Bos taurus F1MLW7 – Ig-like domain-containing protein

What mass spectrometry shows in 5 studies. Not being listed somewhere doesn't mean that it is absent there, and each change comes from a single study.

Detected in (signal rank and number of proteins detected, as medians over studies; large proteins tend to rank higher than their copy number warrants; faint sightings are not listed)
  corpus luteum [#23 of 1700 (1 study)]
  blood plasma [#8 of 180 (1 study)]
  cottage cheese (microbial community with Bos taurus) [#150 of 700 (1 study)]
  yogurt (microbial community with Bos taurus) [#160 of 580 (1 study)]
  sour cream (microbial community with Bos taurus) [#210 of 400 (1 study)]

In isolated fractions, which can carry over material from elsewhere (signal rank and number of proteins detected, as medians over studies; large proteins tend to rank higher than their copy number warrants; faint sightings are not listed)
  infant formula, extracellular vesicles [#11 of 480 (1 study)]
  blood serum, filter-retained particles [#310 of 1100 (1 study)]